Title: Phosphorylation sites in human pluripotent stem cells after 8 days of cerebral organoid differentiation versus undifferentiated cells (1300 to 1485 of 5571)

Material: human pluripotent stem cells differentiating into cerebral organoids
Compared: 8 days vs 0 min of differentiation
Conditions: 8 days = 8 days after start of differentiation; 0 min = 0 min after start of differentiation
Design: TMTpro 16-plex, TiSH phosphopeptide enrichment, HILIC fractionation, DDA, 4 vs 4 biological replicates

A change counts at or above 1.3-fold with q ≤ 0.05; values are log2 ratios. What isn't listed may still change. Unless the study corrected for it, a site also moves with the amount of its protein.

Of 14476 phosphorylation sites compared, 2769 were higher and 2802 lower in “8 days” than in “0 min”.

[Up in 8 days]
ZNF185 S453 (Zinc finger protein 185) [O15231]  +1.2, 3/3 agree
PRKAB1 S25 (5'-AMP-activated protein kinase subunit beta-1) [Q9Y478]  +1.2, 4/4 agree
SCARF2 T713 (Scavenger receptor class F member 2) [Q96GP6]  +1.2, 2/2 agree
IRS4 S1231 (Insulin receptor substrate 4) [O14654]  +1.2, 4/4 agree
RAB11FIP2 S277 (Rab11 family-interacting protein 2) [Q7L804]  +1.2, 4/4 agree
PALM T145 (Paralemmin-1) [O75781]  +1.2, 4/4 agree
YOD1 S129 (Ubiquitin thioesterase OTU1) [Q5VVQ6]  +1.2, 3/3 agree
ZNF777 S6 (Zinc finger protein 777) [Q9ULD5]  +1.2, 2/2 agree
EGLN1 S125 (Egl nine homolog 1) [Q9GZT9]  +1.2, 4/4 agree
HEPH S1145 (Hephaestin) [Q9BQS7]  +1.2, 3/3 agree
UVRAG S508 (UV radiation resistance-associated gene protein) [Q9P2Y5]  +1.2, 3/3 agree
PLEKHA6 S808 (Pleckstrin homology domain-containing family A member 6) [Q9Y2H5]  +1.2, 3/3 agree
RBM39 S117 (RNA-binding protein 39) [Q14498]  +1.2, 2/2 agree
MAP1S S860 (Microtubule-associated protein 1S) [Q66K74]  +1.2, 4/4 agree
FARP1 S433 (FERM, RhoGEF and pleckstrin domain-containing protein 1) [Q9Y4F1]  +1.2, 4/4 agree
RB1 S807 (Retinoblastoma-associated protein) [P06400]  +1.2, 4/4 agree
TULP1 S212 (Tubby-like protein) [O00294]  +1.2, 3/3 agree
TMEM169 S15 (Transmembrane protein 169) [Q96HH4]  +1.2, 3/3 agree
EML1 S147 (Echinoderm microtubule-associated protein-like 1) [O00423]  +1.2, 4/4 agree
ZNF219 S114 (Zinc finger protein 219) [Q9P2Y4]  +1.2, 4/4 agree
NES S746 (Nestin) [P48681]  +1.2, 3/3 agree
APC S2330 (Adenomatous polyposis coli protein) [P25054]  +1.2, 2/2 agree
PLCH1 S1012 (1-phosphatidylinositol 4,5-bisphosphate phosphodiesterase eta-1) [Q4KWH8]  +1.2, 3/3 agree
TTC28 S2224 (Tetratricopeptide repeat protein 28) [Q96AY4]  +1.2, 4/4 agree
MAP1B T972 (Microtubule-associated protein 1B) [P46821]  +1.2, 4/4 agree
SRCIN1 S165 (SRC kinase signaling inhibitor 1) [Q9C0H9]  +1.2, 3/3 agree
RBL2 S1112 (Retinoblastoma-like protein 2) [Q08999]  +1.2, 3/3 agree
RFTN1 S220 (Raftlin) [Q14699]  +1.2, 2/2 agree
VASH1 S313 (Tubulinyl-Tyr carboxypeptidase 1) [Q7L8A9]  +1.2, 3/3 agree
PALS1 S84 (Protein PALS1) [Q8N3R9]  +1.2, 3/3 agree
GLI3 S45 (Transcriptional activator GLI3) [P10071]  +1.2, 2/2 agree
ZEB2 S647 (Zinc finger E-box-binding homeobox 2) [O60315]  +1.2, 2/2 agree
DMXL2 S434 (DmX-like protein 2) [Q8TDJ6]  +1.2, 4/4 agree
OGFR S315 (Opioid growth factor receptor) [Q9NZT2]  +1.2, 4/4 agree
PHACTR4 S176 (Phosphatase and actin regulator 4) [Q8IZ21]  +1.2, 4/4 agree
EPB41 S149 (Protein 4.1) [P11171]  +1.2, 3/3 agree
SVIL S221 (Supervillin) [O95425]  +1.2, 4/4 agree
SLC35C1 S353 (GDP-fucose transporter 1) [Q96A29]  +1.2, 4/4 agree
NES S965 (Nestin) [P48681]  +1.2, 3/3 agree
KDM3A S445 (Lysine-specific demethylase 3A) [Q9Y4C1]  +1.2, 3/3 agree
BAIAP2 S366 (BAR/IMD domain-containing adapter protein 2) [Q9UQB8]  +1.2, 4/4 agree
PAK2 T143 (Serine/threonine-protein kinase PAK 2) [Q13177]  +1.2, 3/3 agree
TMEM184B S390 (Transmembrane protein 184B) [Q9Y519]  +1.2, 2/2 agree
MAP1A S612 (Microtubule-associated protein 1A) [P78559]  +1.2, 4/4 agree
USP5 T623 (Ubiquitin carboxyl-terminal hydrolase 5) [P45974]  +1.2, 4/4 agree
MXRA8 S423 (Matrix remodeling-associated protein 8) [Q9BRK3]  +1.2, 4/4 agree
CFL1 S8 (Cofilin-1) [P23528]  +1.2, 2/2 agree
EPB41 T60 (Protein 4.1) [P11171]  +1.2, 4/4 agree
CCNY S324 (Cyclin-Y) [Q8ND76]  +1.2, 3/3 agree
EIF4G3 S1582 (Eukaryotic translation initiation factor 4 gamma 3) [O43432]  +1.2, 4/4 agree
HNRNPUL2 T165 (Heterogeneous nuclear ribonucleoprotein U-like protein 2) [Q1KMD3]  +1.2, 4/4 agree
PI4KB S511 (Phosphatidylinositol 4-kinase beta) [Q9UBF8]  +1.2, 4/4 agree
LPIN1 S294 (Phosphatidate phosphatase LPIN1) [Q14693]  +1.2, 2/2 agree
SDK2 S2026 (Protein sidekick-2) [Q58EX2]  +1.2, 4/4 agree
FAM171A1 S511 (Protein FAM171A1) [Q5VUB5]  +1.2, 3/3 agree
DTNA S560 (Dystrobrevin alpha) [Q9Y4J8]  +1.2, 4/4 agree
ZKSCAN1 S208 (Zinc finger protein with KRAB and SCAN domains 1) [P17029]  +1.2, 3/3 agree
OSBPL8 S328 (Oxysterol-binding protein-related protein 8) [Q9BZF1]  +1.2, 2/2 agree
SHROOM3 S1242 (Protein Shroom3) [Q8TF72]  +1.2, 4/4 agree
EPHA2 S901 (Ephrin type-A receptor 2) [P29317]  +1.2, 4/4 agree
PRKACA S339 (cAMP-dependent protein kinase catalytic subunit alpha) [P17612]  +1.2, 4/4 agree
SYNE1 S8305 (Nesprin-1) [Q8NF91]  +1.2, 4/4 agree
MAPK6 S665 (Mitogen-activated protein kinase 6) [Q16659]  +1.1, 3/3 agree
SIPA1L2 S1652 (Signal-induced proliferation-associated 1-like protein 2) [Q9P2F8]  +1.1, 2/2 agree
NEO1 S1178 (Neogenin) [Q92859]  +1.1, 3/3 agree
ALKBH5 S361 (RNA demethylase ALKBH5) [Q6P6C2]  +1.1, 2/2 agree
DCAF5 S794 (DDB1- and CUL4-associated factor 5) [Q96JK2]  +1.1, 4/4 agree
PFKFB3 S461 (6-phosphofructo-2-kinase/fructose-2,6-bisphosphatase 3) [Q16875]  +1.1, 4/4 agree
ARID1A S1751 (AT-rich interactive domain-containing protein 1A) [O14497]  +1.1, 2/2 agree
ZEB2 S731 (Zinc finger E-box-binding homeobox 2) [O60315]  +1.1, 4/4 agree
TMPO S159 (Lamina-associated polypeptide 2, isoforms beta/gamma) [P42167]  +1.1, 3/3 agree
ANP32A S27 (Acidic leucine-rich nuclear phosphoprotein 32 family member A) [P39687]  +1.1, 2/2 agree
BCLAF1 S485 (Bcl-2-associated transcription factor 1) [Q9NYF8]  +1.1, 2/2 agree
CHAMP1 S282 (Chromosome alignment-maintaining phosphoprotein 1) [Q96JM3]  +1.1, 4/4 agree
AFF4 S703 (AF4/FMR2 family member 4) [Q9UHB7]  +1.1, 3/3 agree
CSDC2 S58 (Cold shock domain-containing protein C2) [Q9Y534]  +1.1, 2/2 agree
TNS3 S776 (Tensin-3) [Q68CZ2]  +1.1, 4/4 agree
CFDP1 S250 (Craniofacial development protein 1) [Q9UEE9]  +1.1, 2/2 agree
DNMBP S1258 (Dynamin-binding protein) [Q6XZF7]  +1.1, 4/4 agree
CEP170 T840 (Centrosomal protein of 170 kDa) [Q5SW79]  +1.1, 3/3 agree
SLC2A1 S475 (Solute carrier family 2, facilitated glucose transporter member 1) [P11166]  +1.1, 2/2 agree
KMT2E S845 (Inactive histone-lysine N-methyltransferase 2E) [Q8IZD2]  +1.1, 3/3 agree
HNRNPUL2 S655 (Heterogeneous nuclear ribonucleoprotein U-like protein 2) [Q1KMD3]  +1.1, 3/3 agree
LRFN1 S731 (Leucine-rich repeat and fibronectin type III domain-containing protein 1) [Q9P244]  +1.1, 3/3 agree
SIK2 S534 (Serine/threonine-protein kinase SIK2) [Q9H0K1]  +1.1, 4/4 agree
PRKAB1 S24 (5'-AMP-activated protein kinase subunit beta-1) [Q9Y478]  +1.1, 4/4 agree
DMAP1 T409 (DNA methyltransferase 1-associated protein 1) [Q9NPF5]  +1.1, 3/3 agree
TP53BP1 S294 (TP53-binding protein 1) [Q12888]  +1.1, 4/4 agree
TCEAL1 S28 (Transcription elongation factor A protein-like 1) [Q15170]  +1.1, 4/4 agree
NAV1 S1014 (Neuron navigator 1) [Q8NEY1]  +1.1, 2/2 agree
MARK3 S458 (MAP/microtubule affinity-regulating kinase 3) [P27448]  +1.1, 4/4 agree
CENPI S284 (Centromere protein I) [Q92674]  +1.1, 4/4 agree
FYTTD1 S15 (UAP56-interacting factor) [Q96QD9]  +1.1, 3/3 agree

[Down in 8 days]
CNPY2 S115 (Protein canopy homolog 2) [Q9Y2B0]  -1.0, 2/2 agree
RIF1 S1579 (Telomere-associated protein RIF1) [Q5UIP0]  -1.0, 4/4 agree
CHEK1 S286 (Serine/threonine-protein kinase Chk1) [O14757]  -1.0, 4/4 agree
GPATCH4 S220 (G patch domain-containing protein 4) [Q5T3I0]  -1.0, 3/3 agree
WASHC2A S520 (WASH complex subunit 2A) [Q641Q2]  -1.0, 3/3 agree
PARP1 T420 (Poly [ADP-ribose] polymerase 1) [P09874]  -1.0, 3/3 agree
PTPN2 S304 (Tyrosine-protein phosphatase non-receptor type 2) [P17706]  -1.0, 4/4 agree
RRP36 S73 (Ribosomal RNA processing protein 36 homolog) [Q96EU6]  -1.0, 4/4 agree
PEX1 S1211 (Peroxisomal ATPase PEX1) [O43933]  -1.0, 4/4 agree
RAB3IL1 S179 (Guanine nucleotide exchange factor for Rab-3A) [Q8TBN0]  -1.0, 4/4 agree
PCDH1 S984 (Protocadherin-1) [Q08174]  -1.0, 4/4 agree
SEC63 S597 (Translocation protein SEC63 homolog) [Q9UGP8]  -1.0, 4/4 agree
RPL4 S295 (Large ribosomal subunit protein uL4) [P36578]  -1.0, 3/3 agree
DSG2 S701 (Desmoglein-2) [Q14126]  -1.0, 3/3 agree
U2SURP S67 (U2 snRNP-associated SURP motif-containing protein) [O15042]  -1.0, 4/4 agree
DLGAP1 S419 (Disks large-associated protein 1) [O14490]  -1.0, 2/2 agree
EAF2 S144 (ELL-associated factor 2) [Q96CJ1]  -1.0, 4/4 agree
CD2AP T512 (CD2-associated protein) [Q9Y5K6]  -1.0, 3/3 agree
ANLN S72 (Anillin) [Q9NQW6]  -1.0, 3/3 agree
PES1 S578 (Pescadillo homolog) [O00541]  -1.0, 4/4 agree
BPTF S1300 (Nucleosome-remodeling factor subunit BPTF) [Q12830]  -1.0, 4/4 agree
KAT7 S273 (Histone acetyltransferase KAT7) [O95251]  -1.0, 3/3 agree
DLGAP1 S134 (Disks large-associated protein 1) [O14490]  -1.0, 2/2 agree
CEP170B S712 (Centrosomal protein of 170 kDa protein B) [J3KQR7]  -1.0, 4/4 agree
WASHC2A T437 (WASH complex subunit 2A) [Q641Q2]  -1.0, 2/2 agree
SMARCA4 S1382 (SWI/SNF-related matrix-associated actin-dependent regulator of chromatin subfamily A member 4) [P51532]  -1.0, 4/4 agree
BEND3 S356 (BEN domain-containing protein 3) [Q5T5X7]  -1.0, 3/3 agree
MIS18BP1 S172 (Mis18-binding protein 1) [Q6P0N0]  -1.0, 4/4 agree
NCL T76 (Nucleolin) [P19338]  -1.0, 4/4 agree
NUP153 S529 (Nuclear pore complex protein Nup153) [P49790]  -1.0, 4/4 agree
KIAA0753 S287 (Protein moonraker) [Q2KHM9]  -1.0, 4/4 agree
NOLC1 S397 (Nucleolar and coiled-body phosphoprotein 1) [Q14978]  -1.0, 4/4 agree
MORC2 S725 (ATPase MORC2) [Q9Y6X9]  -1.0, 4/4 agree
ARMCX2 S70 (Armadillo repeat-containing X-linked protein 2) [Q7L311]  -1.0, 3/3 agree
NGRN S239 (Neugrin) [Q9NPE2]  -1.0, 3/3 agree
PCYT1B S362 (Choline-phosphate cytidylyltransferase B) [Q9Y5K3]  -1.0, 4/4 agree
SALL1 S586 (Sal-like protein 1) [Q9NSC2]  -1.0, 2/2 agree
CDC20 S41 (Cell division cycle protein 20 homolog) [Q12834]  -1.0, 4/4 agree
ILRUN S215 (Protein ILRUN) [Q9H6K1]  -1.0, 4/4 agree
GIGYF1 S237 (GRB10-interacting GYF protein 1) [O75420]  -1.0, 3/3 agree
PRAG1 S729 (Inactive tyrosine-protein kinase PRAG1) [Q86YV5]  -1.0, 4/4 agree
POLR1G S459 (DNA-directed RNA polymerase I subunit RPA34) [O15446]  -1.0, 4/4 agree
KPNA2 S62 (Importin subunit alpha-1) [P52292]  -1.0, 4/4 agree
MKI67 T858 (Proliferation marker protein Ki-67) [P46013]  -1.0, 3/3 agree
BEND3 S164 (BEN domain-containing protein 3) [Q5T5X7]  -1.0, 4/4 agree
SGO1 S256 (Shugoshin 1) [Q5FBB7]  -1.0, 4/4 agree
LRRFIP1 S565 (Leucine-rich repeat flightless-interacting protein 1) [Q32MZ4]  -1.0, 2/2 agree
PSIP1 S526 (PC4 and SFRS1-interacting protein) [O75475]  -1.0, 4/4 agree
FAM83D S462 (Protein FAM83D) [Q9H4H8]  -1.0, 4/4 agree
CLK2 S50 (Dual specificity protein kinase CLK2) [P49760]  -1.0, 4/4 agree
USP39 S97 (U4/U6.U5 tri-snRNP-associated protein 2) [Q53GS9]  -1.0, 3/3 agree
FSAF1 S279 (40S small subunit processome assembly factor 1) [Q8NDD1]  -1.0, 2/2 agree
SLX9 T34 (Ribosome biogenesis protein SLX9 homolog) [Q9NSI2]  -1.0, 4/4 agree
NCL T106 (Nucleolin) [P19338]  -1.0, 4/4 agree
MAGI1 S1282 (Membrane-associated guanylate kinase, WW and PDZ domain-containing protein 1) [Q96QZ7]  -1.0, 4/4 agree
POLA2 T130 (DNA polymerase alpha subunit B) [Q14181]  -1.0, 4/4 agree
RRBP1 S575 (Ribosome-binding protein 1) [Q9P2E9]  -1.0, 4/4 agree
NCAPD3 T1415 (Condensin-2 complex subunit D3) [P42695]  -1.0, 2/2 agree
MAST2 S1032 (Microtubule-associated serine/threonine-protein kinase 2) [Q6P0Q8]  -1.0, 2/2 agree
DNMT3B S82 (DNA (cytosine-5)-methyltransferase 3B) [Q9UBC3]  -1.0, 4/4 agree
SMARCC1 T398 (SWI/SNF complex subunit SMARCC1) [Q92922]  -1.0, 4/4 agree
TTK T33 (Dual specificity protein kinase TTK) [P33981]  -1.0, 3/3 agree
CCDC6 S419 (Coiled-coil domain-containing protein 6) [Q16204]  -1.0, 4/4 agree
BCL9L S991 (B-cell CLL/lymphoma 9-like protein) [Q86UU0]  -1.0, 4/4 agree
IRX1 S208 (Iroquois-class homeodomain protein IRX-1) [P78414]  -1.0, 2/2 agree
INCENP S481 (Inner centromere protein) [Q9NQS7]  -1.0, 4/4 agree
MAP4 S787 (Microtubule-associated protein) [P27816]  -1.0, 4/4 agree
WDR62 T1148 (WD repeat-containing protein 62) [O43379]  -1.0, 3/3 agree
LRIG1 S1069 (Leucine-rich repeats and immunoglobulin-like domains protein 1) [Q96JA1]  -1.0, 3/3 agree
ZMYND8 S12 (MYND-type zinc finger-containing chromatin reader ZMYND8) [Q9ULU4]  -1.0, 4/4 agree
DDX46 S928 (Probable ATP-dependent RNA helicase DDX46) [Q7L014]  -1.0, 3/3 agree
MASTL S370 (Serine/threonine-protein kinase greatwall) [Q96GX5]  -1.0, 4/4 agree
MINK1 S535 (Misshapen-like kinase 1) [Q8N4C8]  -1.0, 4/4 agree
CCDC86 S58 (Coiled-coil domain-containing protein 86) [Q9H6F5]  -1.0, 4/4 agree
DPPA4 T215 (Developmental pluripotency-associated protein 4) [Q7L190]  -1.0, 4/4 agree
GOLGB1 S139 (Golgin subfamily B member 1) [Q14789]  -1.0, 2/2 agree
SNAI1 S92 (Zinc finger protein SNAI1) [O95863]  -1.0, 4/4 agree
RIF1 S2265 (Telomere-associated protein RIF1) [Q5UIP0]  -1.0, 4/4 agree
EIF2AK3 S1096 (Eukaryotic translation initiation factor 2-alpha kinase 3) [Q9NZJ5]  -1.0, 4/4 agree
ERP29 Y66 (Endoplasmic reticulum resident protein 29) [P30040]  -1.0, 2/2 agree
TNIK S688 (TRAF2 and NCK-interacting protein kinase) [Q9UKE5]  -0.9, 4/4 agree
SHANK2 S110 (SH3 and multiple ankyrin repeat domains protein 2) [H7C1X5]  -0.9, 4/4 agree
TJP1 T1167 (Tight junction protein ZO-1) [Q07157]  -0.9, 4/4 agree
ORC2 T226 (Origin recognition complex subunit 2) [Q13416]  -0.9, 4/4 agree
PDXDC1 S722 (Pyridoxal-dependent decarboxylase domain-containing protein 1) [Q6P996]  -0.9, 4/4 agree
MELK S505 (Maternal embryonic leucine zipper kinase) [Q14680]  -0.9, 4/4 agree
BCOR S423 (BCL-6 corepressor) [Q6W2J9]  -0.9, 3/3 agree
CARMIL1 S1254 (F-actin-uncapping protein LRRC16A) [Q5VZK9]  -0.9, 4/4 agree
GRAMD1A S49 (GRAM domain-containing protein 1A) [Q96CP6]  -0.9, 2/2 agree
THRAP3 S211 (Thyroid hormone receptor-associated protein 3) [Q9Y2W1]  -0.9, 4/4 agree
ACIN1 S825 (Apoptotic chromatin condensation inducer in the nucleus) [Q9UKV3]  -0.9, 4/4 agree
ZC3HAV1 S378 (Zinc finger CCCH-type antiviral protein 1) [Q7Z2W4]  -0.9, 4/4 agree
CLSPN S821 (Claspin) [Q9HAW4]  -0.9, 3/3 agree